**STRN (Striatin), Homo sapiens (entries 1 to 252 of 757)**

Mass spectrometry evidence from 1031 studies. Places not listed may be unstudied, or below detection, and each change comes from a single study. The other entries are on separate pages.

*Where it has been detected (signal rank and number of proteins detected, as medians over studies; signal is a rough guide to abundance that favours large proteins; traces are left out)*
peripheral blood mononuclear cells [rank 760 of 6100 (4 studies, 600 to 1800)]
bronchial epithelial cells (Homo sapiens with Severe acute respiratory syndrome coronavirus 2) [rank 760 of 5400 (1 study)]
bronchial epithelial cells (Homo sapiens with Severe acute respiratory syndrome-related coronavirus) [rank 780 of 5400 (1 study)]
cardiac organoids [rank 780 of 5200 (2 studies, 260 to 1300)]
RC-K8 cells [rank 960 of 7800 (1 study)]
SaOS-2 cells [rank 830 of 5400 (2 studies, 800 to 860)]
anterior lens capsule [rank 830 of 5500 (1 study)]
organotypic epidermis [rank 930 of 6700 (1 study)]
blood platelets [rank 660 of 3200 (3 studies, 440 to 1400)]
COR-L24 cells [rank 1100 of 8500 (1 study)]
acute myeloid leukemia cells [rank 790 of 4300 (1 study)]
gingival crevicular fluid (Homo sapiens with microbial community) [rank 600 of 2500 (1 study)]
NCI-H1568 cells [rank 1100 of 7200 (1 study)]
cultured adipocytes [rank 990 of 6000 (1 study)]
memory T cells [rank 960 of 5500 (1 study)]
D283 Med cells [rank 1300 of 9600 (1 study)]
A-498 cells [rank 1100 of 7400 (1 study)]
THP-1 macrophages (Homo sapiens with Vaccinia virus) [rank 1100 of 7200 (1 study)]
spleen [rank 780 of 3200 (1 study)]
prefrontal cortex [rank 1300 of 8500 (1 study)]
endothelial cells [rank 920 of 4300 (1 study)]
1321N1 cells [rank 1500 of 11000 (1 study)]
stratum corneum [rank 840 of 3500 (1 study)]
naive T cells [rank 1000 of 5400 (1 study)]
urothelial cells (Homo sapiens with BK polyomavirus) [rank 1200 of 7500 (1 study)]
trophoblast stem cells [rank 960 of 4400 (1 study)]
Hs 578T cells [rank 1100 of 5600 (2 studies, 840 to 1400)]
urothelial cells [rank 1300 of 7500 (1 study)]
placenta barrier model [rank 1300 of 7000 (1 study)]
iPSC-derived retinal pigment epithelium [rank 1300 of 7600 (1 study)]
iPSC-derived cardiomyocytes [rank 1200 of 6000 (7 studies, 770 to 3600)]
CD4+CCR6+ T cells [rank 1100 of 5000 (1 study)]
HLE-B3 cells [rank 1100 of 4600 (1 study)]
CD4+ T cells [rank 1400 of 7700 (3 studies, 1100 to 1800)]
SQ20B cells [rank 910 of 3200 (1 study)]
HCCLM3 cells [rank 1200 of 5800 (1 study)]
T-ALL cells [rank 1400 of 7500 (1 study)]
platelets [rank 940 of 3300 (6 studies, 650 to 1200)]
naive pluripotent stem cells [rank 1100 of 4300 (1 study)]
chronic lymphocytic leukemia cells [rank 1000 of 3800 (3 studies, 970 to 1700)]
N/TERT-1 keratinocytes [rank 1400 of 6900 (1 study)]
thymus [rank 910 of 3100 (1 study)]
KBM-7 cells [rank 1400 of 7500 (1 study)]
internal thoracic artery endothelial cells [rank 910 of 3000 (1 study)]
CD34+ hematopoietic stem/progenitor cells [rank 1400 of 7000 (1 study)]
CA1 region of hippocampus [rank 1200 of 5300 (1 study)]
CD3+ T cells [rank 970 of 3100 (1 study)]
NALM-6 cells [rank 1600 of 8100 (1 study)]
HEL92.1.7 cells [rank 1300 of 5800 (1 study)]
SK-N-SH cells (Homo sapiens with Severe acute respiratory syndrome coronavirus 2) [rank 1200 of 4600 (1 study)]
iPSC-derived midbrain progenitor cells [rank 1400 of 6700 (1 study)]
SK-MEL-28 cells [rank 1800 of 11000 (1 study)]
skin organoid epidermis [rank 1500 of 7100 (1 study)]
LS180 cells [rank 1900 of 11000 (1 study)]
fibroblasts (Homo sapiens with Murine respirovirus) [rank 1600 of 7300 (1 study)]
TIG-3 cells [rank 1500 of 6700 (1 study)]
kidney tubular epithelial cells [rank 1800 of 9200 (1 study)]
intermediate monocytes [rank 1200 of 4100 (1 study)]
choroid plexus organoids [rank 1500 of 6300 (1 study)]
NCI-H23 cells [rank 1500 of 6100 (2 studies, 1300 to 1600)]
A549-hACE2 cells [rank 1500 of 6700 (1 study)]
A549-hACE2 cells (Homo sapiens with Severe acute respiratory syndrome coronavirus 2) [rank 1500 of 6700 (1 study)]
iPSC-derived cardiac cells [rank 1600 of 6800 (1 study)]
premotor cortex [rank 1200 of 3700 (1 study)]
HFFF2 cells (Homo sapiens with Human betaherpesvirus 5) [rank 1600 of 6800 (1 study)]
bladder cancer cell lines [rank 1400 of 4900 (1 study)]
mammary xenograft tumor (Homo sapiens with Mus musculus) [rank 1800 of 8100 (1 study)]
osteoblasts [rank 1600 of 7100 (1 study)]
heart left ventricle [rank 1400 of 5500 (3 studies, 990 to 1600)]
embryonic stem cells [rank 1700 of 7200 (5 studies, 1600 to 2700)]
renal proximal tubular epithelial cells [rank 1700 of 7500 (1 study)]
frontal cortex [rank 1300 of 4100 (3 studies, 1100 to 2500)]
umbilical cord blood [rank 930 of 2200 (1 study)]
conventional CD4+ T cells [rank 1100 of 3000 (1 study)]
AsPC-1 cells [rank 1300 of 4000 (3 studies, 1200 to 1700)]
SET-2 cells [rank 1500 of 5900 (1 study)]
renal proximal tubular epithelial cells (Homo sapiens with BK polyomavirus) [rank 1700 of 7500 (1 study)]
embryoid bodies [rank 1700 of 7200 (1 study)]
ERα-CALUX cells [rank 1400 of 4700 (1 study)]
blood neutrophils [rank 1200 of 3800 (9 studies, middle half 1000 to 1300)]
regulatory T cells [rank 1100 of 3100 (1 study)]
kidney cortex [rank 1600 of 6200 (1 study)]
neutrophils [rank 1100 of 3100 (4 studies, 780 to 1300)]
LS1034 cells [rank 1800 of 7900 (1 study)]
Ewing sarcoma cells [rank 1700 of 7300 (1 study)]
bone marrow reticulocytes [rank 850 of 1700 (1 study)]
Calu-3 cells (Homo sapiens with Severe acute respiratory syndrome coronavirus 2) [rank 1800 of 7400 (4 studies, 1500 to 3000)]
BeWo b30 cells [rank 1300 of 4000 (1 study)]
induced pluripotent stem cells [rank 1800 of 7700 (15 studies, middle half 1500 to 2200)]
heart [rank 1300 of 4200 (3 studies, 1100 to 2200)]
iPSC-derived neural cells [rank 1900 of 8300 (1 study)]
HFFF-TERT fibroblasts (Homo sapiens with Human betaherpesvirus 5) [rank 1700 of 7000 (2 studies, 1700 to 1800)]
right atrium [rank 1500 of 5200 (2 studies, 1300 to 1700)]
SU.86.86 cells [rank 1900 of 7900 (1 study)]
enteroids [rank 1700 of 6300 (1 study)]
peripheral blood leukemia cells [rank 1600 of 5600 (3 studies, 1500 to 1700)]
lung microvascular endothelial cells [rank 1400 of 4600 (1 study)]
osteosarcoma cells [rank 1800 of 7100 (1 study)]
iPSC-derived neuronal cells [rank 1900 of 7600 (1 study)]
vertebra bone marrow [rank 1600 of 5400 (1 study)]
B-ALL cells [rank 910 of 1800 (1 study)]
U1 cells (Homo sapiens with Human immunodeficiency virus 1) [rank 1700 of 6400 (1 study)]
hTERT RPE-1 cells [rank 1800 of 7100 (3 studies, 1800 to 3100)]
giant cell tumor of bone cells [rank 1800 of 7000 (1 study)]
lentoid bodies [rank 2000 of 8700 (1 study)]
LX-2 cells [rank 1900 of 7300 (2 studies, 1700 to 2100)]
SKM-1 cells [rank 1700 of 6000 (1 study)]
perirhinal cortex [rank 1500 of 4900 (1 study)]
endothelial colony forming cells [rank 2000 of 8300 (1 study)]
MFM223 and MDA-MB-231 cells [rank 1800 of 6900 (1 study)]
1BR3-hTERT cells [rank 1900 of 7400 (1 study)]
mobilized peripheral blood CD34+ cells [rank 2000 of 8300 (1 study)]
HK-2 cells [rank 1500 of 4600 (2 studies, 820 to 2200)]
A549 cells (Homo sapiens with Simian adenovirus Y25 with Severe acute respiratory syndrome coronavirus 2) [rank 1800 of 6400 (1 study)]
leukemic stem/progenitor cells [rank 2000 of 7800 (1 study)]
foreskin fibroblasts [rank 1600 of 4900 (2 studies, 1500 to 1600)]
JSQ-3 cells [rank 1300 of 3300 (1 study)]
BT-549 cells [rank 1900 of 7000 (3 studies, 1500 to 2000)]
ARPE-19 cells [rank 1800 of 6600 (2 studies, 1400 to 2200)]
MD55A3 cells [rank 2000 of 7700 (1 study)]
U2OS cells [rank 1600 of 5200 (18 studies, middle half 1300 to 2000)]
143B cells [rank 1500 of 4500 (1 study)]
bronchial epithelial cells [rank 1500 of 4600 (2 studies, 810 to 2200)]
ME-1 cells [rank 1700 of 5800 (1 study)]
NB4 cells [rank 1600 of 4900 (2 studies, 910 to 2200)]
pancreatic duct-like organoids [rank 1600 of 5200 (2 studies, 1300 to 2000)]
SKOV3-IP1 cells [rank 1800 of 6300 (1 study)]
CD8+ CAR-T cells [rank 1800 of 6400 (1 study)]
SNU-C5 cells (Homo sapiens with Escherichia coli) [rank 2200 of 9100 (1 study)]
iPSC-derived macrophages [rank 1500 of 4500 (4 studies, 1400 to 1900)]
cortical organoids [rank 1700 of 5400 (2 studies, 1100 to 2200)]
HEK293T cells (Homo sapiens with Severe acute respiratory syndrome coronavirus 2) [rank 1600 of 5200 (1 study)]
valve interstitial cells [rank 2000 of 7600 (1 study)]
fibroblasts (Homo sapiens with Human betaherpesvirus 5) [rank 1900 of 6900 (1 study)]
LPS141 cells [rank 1900 of 6600 (1 study)]
SW1463 cells [rank 2100 of 8600 (1 study)]
urothelial tumoroids [rank 1400 of 3800 (1 study)]
subcutaneous adipose tissue [rank 1600 of 4800 (2 studies, 980 to 2200)]
T24 cells [rank 1700 of 5700 (3 studies, 1500 to 4300)]
cervical squamous cell carcinoma cells [rank 1800 of 6300 (1 study)]
cerebral cortex [rank 1700 of 5500 (5 studies, 1300 to 2700)]
BJ-5ta cells [rank 1800 of 6400 (1 study)]
MCF7 and T47D cells [rank 2000 of 7400 (1 study)]
thrombus [rank 810 of 1200 (1 study)]
SH-SY5Y cells [rank 2000 of 7300 (14 studies, middle half 1700 to 2700)]
U937 cells [rank 1800 of 5800 (5 studies, 1300 to 2000)]
A673 cells [rank 1800 of 5900 (2 studies, 1500 to 2100)]
HaCaT cells (Homo sapiens with Human alphaherpesvirus 1) [rank 1800 of 5800 (1 study)]
bone marrow plasma cells [rank 1500 of 4400 (2 studies)]
TEX cells [rank 1900 of 6800 (1 study)]
left ventricle [rank 1700 of 5000 (5 studies, 1100 to 1900)]
esophagus [rank 1600 of 4600 (4 studies, 990 to 2900)]
BT-20 cells [rank 1800 of 6000 (2 studies, 1800 to 1900)]
Flp-In 293 cells [rank 2100 of 7700 (1 study)]
peripheral blood leukocytes [rank 1500 of 4100 (1 study)]
MOLT-4 cells [rank 1800 of 5600 (2 studies, 1700 to 1800)]
induced neurons [rank 1900 of 6700 (4 studies, 1400 to 2500)]
OECM-1 cells [rank 1900 of 6700 (1 study)]
HEL cells [rank 1800 of 5500 (1 study)]
MM6 cells [rank 1800 of 5900 (1 study)]
SNU-C5 cells [rank 2100 of 8000 (1 study)]
iPSC-derived astrocytes (Homo sapiens with JC polyomavirus) [rank 2100 of 7600 (1 study)]
high-grade glioma [rank 1600 of 4600 (1 study)]
iPSC-derived myoblasts [rank 1800 of 5700 (1 study)]
PL-21 cells [rank 1800 of 5700 (1 study)]
SCC13 cells [rank 1600 of 4400 (1 study)]
KYSE-270 cells [rank 2200 of 8300 (1 study)]
MM.1S cells [rank 1900 of 6400 (6 studies, 920 to 2800)]
MNT-1 cells [rank 1800 of 5800 (2 studies, 1500 to 2100)]
iPSC-derived neurons [rank 2000 of 6900 (5 studies, 1500 to 3400)]
JeKo-1 cells [rank 1800 of 5500 (1 study)]
ovarian clear cell carcinoma cells [rank 1900 of 6100 (1 study)]
KM12 cells [rank 2000 of 6700 (1 study)]
tonsil [rank 1700 of 5000 (1 study)]
peripheral blood AML blasts [rank 1800 of 5500 (1 study)]
Burkitt lymphoma tumor [rank 1700 of 4900 (1 study)]
A549 cells [rank 2000 of 6500 (23 studies, middle half 1700 to 2700)]
HFFF2 cells [rank 2000 of 6700 (1 study)]
prostate cancer organoids [rank 2100 of 7100 (1 study)]
pelvis bone marrow [rank 1800 of 5500 (1 study)]
monocyte-derived macrophages [rank 1600 of 4300 (9 studies, middle half 1500 to 1900)]
pancreatic tumor [rank 2200 of 8200 (2 studies, 2200 to 2300)]
induced hepatocytes [rank 1900 of 5900 (1 study)]
GAMG cells [rank 2000 of 7000 (2 studies, 1800 to 2300)]
hESC-derived organoids [rank 2100 of 7200 (1 study)]
OV81.2 cells [rank 2100 of 7200 (1 study)]
BxPC-3 cells [rank 1400 of 3400 (2 studies)]
dermal microvascular endothelial cells [rank 2000 of 6700 (2 studies, 1600 to 2500)]
left atrium [rank 1800 of 5300 (1 study)]
MDA-MB-468 cells [rank 1900 of 5600 (5 studies, 1000 to 3300)]
MOLM-13 cells [rank 1900 of 5800 (3 studies, 1700 to 3500)]
luminal progenitor cells [rank 1900 of 5800 (1 study)]
Merkel cell carcinoma xenograft tumor (Homo sapiens with Mus musculus) [rank 2600 of 11000 (1 study)]
U-87 MG cells [rank 2200 of 7400 (3 studies, 1900 to 2400)]
KG-1a cells [rank 1900 of 6000 (1 study)]
liver endothelial cells [rank 2300 of 8400 (1 study)]
CD8+ T cells [rank 1300 of 2600 (1 study)]
medulloblastoma [rank 2200 of 7700 (2 studies, 1800 to 2600)]
QBI-293 cells [rank 2100 of 7000 (1 study)]
RS4;11 cells [rank 1900 of 5800 (1 study)]
stem cell-derived cardiomyocyte aggregates [rank 1600 of 4000 (1 study)]
EOL-1 cells [rank 1900 of 5900 (1 study)]
MCF10A cells [rank 2200 of 7200 (5 studies, 1400 to 4000)]
stem cell-derived cerebral organoids [rank 1900 of 5600 (1 study)]
brain endothelial cells [rank 2400 of 8500 (1 study)]
differentiated neural progenitor cells [rank 2000 of 5900 (1 study)]
HT-1080 cells [rank 2300 of 8200 (3 studies, 2100 to 2400)]
SIG-M5 cells [rank 2000 of 5800 (1 study)]
diffuse intrinsic pontine glioma cells [rank 1500 of 3300 (1 study)]
articular chondrocytes [rank 2200 of 7200 (1 study)]
fibroblasts (Homo sapiens with human cytomegalovirus) [rank 2100 of 6600 (1 study)]
cardiac endothelial cells [rank 2400 of 8400 (1 study)]
A549 cells (Homo sapiens with Influenza B virus) [rank 1900 of 5300 (1 study)]
TT cells [rank 2300 of 8100 (1 study)]
epidermis [rank 1200 of 2100 (2 studies, 1100 to 1200)]
blood outgrowth endothelial cells [rank 2400 of 8300 (1 study)]
LS174T cells [rank 1800 of 4700 (2 studies, 1300 to 2200)]
MEG-01 cells [rank 2200 of 7300 (2 studies, 1600 to 2800)]
PANC-1 cells [rank 2200 of 7200 (4 studies, 1700 to 2900)]
MO3.13 cells [rank 1300 of 2600 (2 studies)]
iPS cells [rank 1500 of 3400 (5 studies, 1200 to 3100)]
skin fibroblasts [rank 1700 of 4300 (8 studies, middle half 1500 to 2400)]
SW1990 cells [rank 2200 of 7000 (1 study)]
lung endothelial cells [rank 2400 of 8500 (1 study)]
OCI-Ly1 cells [rank 2300 of 7900 (1 study)]
pancreas [rank 2100 of 6200 (3 studies, 2000 to 3300)]
Ishikawa cells [rank 1900 of 5400 (2 studies, 1300 to 2500)]
U251 cells [rank 1900 of 5400 (3 studies, 1700 to 2500)]
PSN1 cells [rank 2500 of 8900 (1 study)]
HPAC cells [rank 2100 of 6100 (1 study)]
Tig120 fibroblasts [rank 1600 of 3500 (1 study)]
SW480 and SW620 cells [rank 1600 of 3700 (1 study)]
CD34+ bone marrow cells [rank 1700 of 4100 (1 study)]
NT2-D1 cells [rank 1800 of 4800 (1 study)]
granulosa cells [rank 1800 of 4600 (3 studies, 1700 to 2500)]
lymphoma cell lines [rank 2500 of 9100 (1 study)]
fibroblasts [rank 2200 of 6800 (5 studies, 1600 to 2800)]
HFFF-TERT fibroblasts [rank 2200 of 6900 (2 studies, 2000 to 2500)]
meibomian gland carcinoma cells [rank 1600 of 3800 (1 study)]
HEK293 cells [rank 2200 of 6800 (36 studies, middle half 1900 to 2600)]
colon goblet cells [rank 2200 of 6800 (1 study)]
mesenchymal stem cells [rank 2200 of 6900 (2 studies, 1800 to 2700)]
entorhinal cortex [rank 1900 of 4800 (1 study)]
Calu-3 cells [rank 2300 of 7400 (2 studies, 1700 to 3000)]
K562 cells [rank 2100 of 5900 (23 studies, middle half 1700 to 2700)]
limbal epithelial stem cells [rank 1700 of 4100 (1 study)]
kidney endothelial cells [rank 2500 of 8500 (1 study)]
brain microvascular endothelial cells [rank 1900 of 4900 (5 studies, 1700 to 1900)]
dermal lymphatic endothelial cells [rank 1800 of 4600 (1 study)]
A549-ACE2 cells (Homo sapiens with Severe acute respiratory syndrome-related coronavirus) [rank 2000 of 5700 (1 study)]
kidney tubulointerstitium [rank 2200 of 6800 (1 study)]
SK-BR-3 cells [rank 2000 of 5700 (2 studies, 880 to 3200)]